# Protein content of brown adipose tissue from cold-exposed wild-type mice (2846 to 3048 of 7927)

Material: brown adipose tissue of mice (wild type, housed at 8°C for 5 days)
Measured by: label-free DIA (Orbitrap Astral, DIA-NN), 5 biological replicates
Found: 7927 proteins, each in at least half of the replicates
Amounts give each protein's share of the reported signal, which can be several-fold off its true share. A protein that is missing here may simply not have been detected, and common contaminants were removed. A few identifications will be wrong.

Pck2: 13 ppm
Atp6v0c: 13 ppm
Bin1: 13 ppm
Mtus1: 13 ppm
Atp2b1: 13 ppm
Eif2b1: 12 ppm
Isca2: 12 ppm
Thbs1: 12 ppm
Cfdp1: 12 ppm
Usp15: 12 ppm
Slc25a39: 12 ppm
Exoc1: 12 ppm
Snrpb2: 12 ppm
Mylk2: 12 ppm
Atpaf1: 12 ppm
Git1: 12 ppm
Dcaf8: 12 ppm
Ralgapa1: 12 ppm
Mmgt1: 12 ppm
Smyd5: 12 ppm
Psmg1: 12 ppm
Thnsl2: 12 ppm
Rbm14: 12 ppm
Spryd7: 12 ppm
Prelid1: 12 ppm
Niban2: 12 ppm
H2bc21: 12 ppm
Palld: 12 ppm
Lgals9: 12 ppm
Sardh: 12 ppm
Ptgfrn: 12 ppm
Tial1: 12 ppm
Fyco1: 12 ppm
Sfxn3: 12 ppm
Arfip1: 12 ppm
Cd34: 12 ppm
Hdgfl2: 12 ppm
Ccar2: 12 ppm
Ppox: 12 ppm
Alpl: 12 ppm
Stxbp5: 12 ppm
Saraf: 12 ppm
Puf60: 12 ppm
Exoc8: 12 ppm
Mipep: 12 ppm
Sgcb: 12 ppm
Tmem9b: 12 ppm
Pglyrp2: 12 ppm
Smc1a: 12 ppm
Dars2: 12 ppm
Mrpl30: 12 ppm
Golga2: 12 ppm
Pex11b: 12 ppm
Srp14: 12 ppm
Larp1: 12 ppm
Cyp20a1: 12 ppm
Srl: 12 ppm, found in 4 of 5
Fam114a2: 12 ppm
Psmb10: 12 ppm
Wasl: 12 ppm
Man2c1: 12 ppm
Bak1: 12 ppm
Fnta: 12 ppm
Tmem245: 12 ppm
Bax: 12 ppm
Cyp2d26: 12 ppm
Man2a2: 12 ppm
Abcd1: 12 ppm
Cad: 12 ppm
Skic8: 12 ppm
Birc6: 12 ppm
Tbcc: 12 ppm
Thop1: 12 ppm
Sdhaf1: 12 ppm
Decr2: 12 ppm
Slc25a12: 12 ppm
Bag5: 12 ppm
Parvb: 12 ppm
Prmt5: 12 ppm
Tmem230: 12 ppm
Emc10: 12 ppm
Gpnmb: 12 ppm
Exoc7: 12 ppm
Icam1: 12 ppm
Psmb9: 12 ppm
Nrbf2: 12 ppm
Shtn1: 12 ppm
Skic3: 12 ppm
Pfkfb1: 12 ppm
Ate1: 12 ppm
Fam210b: 12 ppm
Cnn1: 12 ppm
Mical2: 12 ppm
Bnip1: 12 ppm
Tbce: 12 ppm
Tpm2: 12 ppm
Zc3hav1: 12 ppm
Ufm1: 12 ppm
Mettl9: 12 ppm
Apom: 12 ppm
Slc36a2: 12 ppm
Cog5: 12 ppm
Cd163: 12 ppm
Lclat1: 12 ppm
Mospd1: 12 ppm
Cmas: 12 ppm
Smpd4: 12 ppm
Ncam1: 12 ppm
Eif2s3y: 12 ppm
Ddi2: 12 ppm
Msrb3: 12 ppm
Mapre3: 12 ppm
Igfbp7: 12 ppm
Pdss1: 12 ppm
Arxes1/Arxes2: 12 ppm
Htatsf1: 12 ppm
Rbbp4: 12 ppm
Lsm2: 12 ppm
Pgm3: 12 ppm
Cd14: 12 ppm
Nf1: 12 ppm
Ppfibp1: 12 ppm
Pik3ap1: 12 ppm
Ireb2: 12 ppm
Gsk3a: 12 ppm
Smarca4: 12 ppm
Rap2c: 12 ppm
Ttc19: 12 ppm
Banp: 12 ppm
Pla2g15: 12 ppm
Rasa4: 12 ppm
Cln5: 12 ppm
Prelid3b: 12 ppm
Col12a1: 12 ppm
Cnot3: 11 ppm
Pycr2: 11 ppm
Trim25: 11 ppm
Hpcal1: 11 ppm
Kpna3: 11 ppm
Flt1: 11 ppm
Crp: 11 ppm
Nolc1: 11 ppm
Wdr37: 11 ppm
Ubl5: 11 ppm
Sh3bgrl: 11 ppm
Gsk3b: 11 ppm
Naa25: 11 ppm
Mrps18c: 11 ppm
Ugdh: 11 ppm
Mief1: 11 ppm
Gla: 11 ppm
Smu1: 11 ppm
Fgl2: 11 ppm
Bhmt: 11 ppm
Snu13: 11 ppm
Arfgap3: 11 ppm
Abraxas2: 11 ppm
Sfxn2: 11 ppm
Col1a2: 11 ppm
Rock1: 11 ppm
Uba6: 11 ppm
Strn: 11 ppm
Mia3: 11 ppm
Fam234a: 11 ppm
Son: 11 ppm
Naalad2: 11 ppm
C1qc: 11 ppm
Thumpd3: 11 ppm
Srsf4: 11 ppm
Eif4g3: 11 ppm
Kank2: 11 ppm
Exoc2: 11 ppm
Tor1aip2: 11 ppm
Selenoo: 11 ppm
Fcgr2: 11 ppm
Cybc1: 11 ppm
Myo1d: 11 ppm
Msto1: 11 ppm
Wdfy1: 11 ppm
Arhgef7: 11 ppm
Nherf1: 11 ppm
C7: 11 ppm
Mocs1: 11 ppm
Rarres2: 11 ppm
Nes: 11 ppm
Igkv12-41: 11 ppm
Lrrc8a: 11 ppm
Exoc4: 11 ppm
Ace: 11 ppm
Bet1: 11 ppm
Map6: 11 ppm
Seh1l: 11 ppm
Uchl5: 11 ppm
Actr10: 11 ppm
Rps6ka5: 11 ppm
Mrpl51: 11 ppm
Tefm: 11 ppm
Sumo1: 11 ppm
Irgm1: 11 ppm
Myct1: 11 ppm
Stat6: 11 ppm
Cdk11b: 11 ppm
Eif2b2: 11 ppm